Os08g0191200 (phosphoribosylamine--glycine ligase) in Oryza sativa

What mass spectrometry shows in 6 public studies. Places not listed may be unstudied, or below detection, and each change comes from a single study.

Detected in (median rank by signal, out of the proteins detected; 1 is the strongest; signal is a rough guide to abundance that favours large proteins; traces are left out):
* seed  rank 1500 of 6000 (1 study)
* leaf  rank 1900 of 7700 (4 studies, 890 to 3200)
* shoot (Oryza sativa with Rhizoctonia solani)  rank 2100 of 4300 (1 study)
* shoot  rank 2200 of 4300 (1 study)
* seedling  rank 2800 of 4200 (1 study)